# branched-chain-amino-acid aminotransferase, mitochondrial isoform X3 (XP_003127326.2), Sus scrofa

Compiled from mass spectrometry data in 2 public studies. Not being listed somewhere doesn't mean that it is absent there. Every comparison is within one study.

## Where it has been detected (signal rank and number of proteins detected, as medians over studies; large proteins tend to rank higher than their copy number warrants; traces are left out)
heart: no. 380 of 1300 (2 studies, 280 to 490)
triceps brachii muscle: no. 510 of 950 (1 study)
biceps femoris muscle: no. 500 of 910 (1 study)
skeletal muscle: no. 820 of 2100 (1 study)